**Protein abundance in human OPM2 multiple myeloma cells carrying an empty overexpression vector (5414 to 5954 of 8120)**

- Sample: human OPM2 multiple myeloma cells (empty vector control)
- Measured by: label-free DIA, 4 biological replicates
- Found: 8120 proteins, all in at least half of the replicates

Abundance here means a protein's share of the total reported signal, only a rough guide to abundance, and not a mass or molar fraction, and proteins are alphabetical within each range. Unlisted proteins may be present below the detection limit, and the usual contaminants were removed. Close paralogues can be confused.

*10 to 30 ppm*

- ABL2
- ACSF2
- ACTR8
- AGAP3
- AMZ2
- ANAPC16
- ANAPC5
- ANKRD12
- APOBEC3G
- ARHGAP27
- ARID4A
- ARL5B
- ARRDC1
- ASPH
- ASRGL1
- ATG13
- ATP6V0A2
- ATP8B2
- ATPAF2
- BCAR1
- BCL2L11
- BCL3
- BCS1L
- BICRA
- BLNK
- C19orf53
- C2orf69
- C8orf82
- CABIN1
- CAPRIN2
- CCDC127
- CCDC137
- CCDC91
- CD58
- CDC26
- CDCA3
- CDCA7L
- CDK17
- CDKN2C
- CDPF1
- CDR2
- CENPO
- CENPU
- CEP250
- CEP350
- CEP41
- CETN2
- CHCHD5
- CHD9
- CINP
- CIZ1
- CLCN7
- CLMN
- COMP
- COQ5
- CRYBB1
- CTIF
- DAGLB
- DHRS7
- DHTKD1
- DHX34
- DIPK2A
- DMAC1
- DMXL1
- DNAH12
- DOCK8
- DPP8
- DVL2
- EDEM1
- EPHX2
- ERVK3-1
- ESRRA
- FAM118B
- FAM20B
- FAM3A
- FCGBP
- FUOM
- GAGE13
- GLIPR1
- GNPNAT1
- GPAT4
- GRN
- GTF2H3
- HJURP
- HLCS
- IFRD2
- IGFBP7
- INTS6L
- IRF9
- IRS1
- JMY
- KANSL3
- KAT6A
- KATNB1
- KDM6A
- KIF18B
- KLHL18
- KRIT1
- LGALS3
- LIN9
- LRRC8D
- MAPT
- MBLAC2
- MCL1
- MED28
- MGME1
- MNT
- MRTFA
- MTIF3
- MTMR3
- MXI1
- N4BP2
- NAA20
- NADK
- NDFIP1
- NDUFB2
- NMRK1
- NSMAF
- OSTM1
- PABIR1
- PAGR1
- PCGF1
- PHKA1
- PITPNM1
- PLD4
- PLSCR1
- PMM1
- POLE2
- PPP2R5A
- PRMT6
- PRORP
- PRR12
- PSMC3IP
- PTPRK
- RABGAP1
- RALGPS2
- RCC1L
- RCCD1
- RELCH
- REST
- RFXANK
- RGPD1/RGPD2
- RNASEH1
- RNASEL
- RPAP2
- RRP36
- RTN4IP1
- SAC3D1
- SASH1
- SCAND1
- SELENOO
- SELENOS
- SERINC3
- SERPINF1
- SETD1B
- SH3RF1
- SHARPIN
- SLC33A1
- SLMAP
- SNX9
- STK11IP
- STX18
- SYNJ2BP
- TAF9B
- TANGO2
- TANK
- TARBP1
- TASP1
- TAX1BP1
- TBC1D10A
- TESC
- THBS4
- TIFA
- TJP1
- TMEM9
- TNRC18
- TPTE2
- TRAPPC9
- TRIM38
- TRIP12
- TUBGCP6
- UMAD1
- URM1
- UTP11
- VGLL4
- VTI1A
- WARS2
- WDR20
- WDR41
- WDR62
- WDR83
- WIPI1
- YY1AP1
- ZBP1
- ZBTB1
- ZBTB7B
- ZCCHC17
- ZFAND2B
- ZMIZ1
- ZNF654
- ZNF692
- ZNF768

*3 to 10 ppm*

- AAMP
- ABCA13
- ACAP3
- ADAM17
- ADARB1
- AGMAT
- AHR
- ALG6
- ALKBH3
- AMACR
- ANKRD10
- ANKRD54
- AP3M2
- AP4E1
- APAF1
- APOOL
- ARHGAP10
- ARHGAP5
- ARMC3
- ASB6
- ATG4A
- ATN1
- ATP1B1
- ATP9B
- ATR
- B4GALT3
- BAP1
- BCORL1
- BHMT
- BRCA1
- BRMS1
- BRMS1L
- BTN3A3
- C19orf12
- C1orf21
- C1orf43
- CACUL1
- CALCOCO2
- CARD6
- CARMIL1
- CASC3
- CCDC174
- CCDC28A
- CDC42SE1
- CEBPB
- CENPQ
- CENPT
- CHRM3
- CHTF8
- CISD3
- CLEC16A
- CLEC2B
- CLIP2
- CLTCL1
- CLU
- CMIP
- CMTR2
- CORO1B
- CPE
- CPTP
- CRABP2
- CROCC
- CTTN
- CUEDC2
- D2HGDH
- DAAM1
- DBF4
- DDHD1
- DDX11
- DGKE
- DMAC2
- DOCK5
- DOCK9
- DTNA
- DTX3L
- EFR3A
- EIF4EBP2
- ELP6
- ENDOG
- ENOSF1
- EPB41L3
- EPC1
- ERAL1
- ERN1
- FADS1
- FADS2
- FAM193A
- FAM219B
- FAM98C
- FARP2
- FAS
- FBLN1
- FBXO11
- FBXO42
- FBXO45
- FGD4
- FHIP1B
- FIGNL1
- FKBPL
- FNBP1L
- FOXJ3
- FYTTD1
- GABPB2
- GATC
- GEMIN8
- GK2
- GNA11
- GOLGA5
- GSTM1
- GSTT1
- HLA-F
- HUS1
- IAH1
- ICE2
- IKBIP
- IL4I1
- ILRUN
- IMPACT
- ING5
- INPP5K
- INTS15
- IPO13
- ISCA1
- ITFG1
- ITGAL
- ITM2B
- JAGN1
- JAKMIP1
- KANK1
- KANSL2
- KAT5
- KBTBD2
- KBTBD4
- KCTD5
- KDM4C
- KHNYN
- KIAA0930
- KIF16B
- L3HYPDH
- LARP1B
- LAX1
- LDLR
- LIG4
- LIN37
- LMBRD1
- LPA
- LRIF1
- LYRM2
- MACC1
- MAFB
- MAOA
- MAPK13
- MAPK8IP3
- MAPKAPK5
- MB21D2
- MCC
- MCRS1
- MCU
- MED13
- MEIS1
- METTL15
- METTL17
- MFSD6
- MGST1
- MICALL1
- MICU1
- MIEF1
- MINDY3
- MINK1
- MIS18A
- MLLT3
- MMS22L
- MNX1
- MPP1
- MRM1
- MSL2
- MSMO1
- MTERF3
- MTFR1
- MTG1
- MTG2
- MTHFS
- MTMR10
- MTO1
- MTRR
- MYL6B
- NAA38
- NAAA
- NBDY
- NCOA7
- NDUFAF5
- NEK1
- NEK6
- NEU3
- NFATC3
- NKAPD1
- NMI
- NOPCHAP1
- NPAT
- NT5DC3
- NUDT13
- OBI1
- OSBPL1A
- PALLD
- PAN2
- PAQR4
- PCBD2
- PDCD2
- PEX6
- PFN2
- PGM2L1
- PHF12
- PHF20L1
- PIAS2
- PIKFYVE
- PKP4
- PLEKHA5
- PLS1
- PMS1
- POLR3H
- POMP
- PPP1R11
- PPP1R35
- PPP2R2D
- PRKAB2
- PTGR1
- PTPMT1
- PTRH1
- R3HCC1
- RAB43
- RAD17
- RAD51
- RARS2
- RASA4
- RBCK1
- RBIS
- RBMXL2
- RC3H1
- RCE1
- RERE
- RINT1
- RIPK2
- RLF
- RNF115
- RNF121
- RNF123
- RNF138
- RNF14
- RNF146
- RP9
- RYBP
- S100A10
- S100PBP
- SCNM1
- SELENOT
- SERPINB2
- SESN1
- SH2B1
- SH2B2
- SHROOM3
- SIL1
- SLC25A15
- SLC38A10
- SMAD5
- SMIM12
- SMURF1
- SNX15
- SNX30
- SPICE1
- SPINDOC
- SPTBN2
- SREK1IP1
- SRSF8
- SSBP3
- STK11
- SUMF1
- SVIL
- TADA3
- TAF2
- TAF8
- TCEAL1
- TENT5A
- TEX30
- TGOLN2
- TIMM17B
- TIMM23
- TIMM29
- TIMP1
- TLK2
- TMEM161A
- TMEM167A
- TMEM259
- TNIP1
- TOMM7
- TOR1A
- TP53INP2
- TPRN
- TRAPPC10
- TRIOBP
- TRIT1
- TRMT13
- TRMT44
- TRNAU1AP
- TYW5
- UBALD2
- UBL7
- UBR3
- UPP1
- UQCC4
- USE1
- USP38
- UTRN
- VEZF1
- VHL
- VMA12
- VMA22
- WASHC2C
- WDR24
- WDR54
- WRAP53
- XIRP2
- XYLT1
- YBEY
- ZBTB11
- ZBTB33
- ZBTB38
- ZC3H12A
- ZC3H6
- ZC3HAV1L
- ZCCHC4
- ZEB1
- ZFAND1
- ZFYVE1
- ZHX1
- ZHX3
- ZNF451
- ZNF644
- ZNF799
- ZZZ3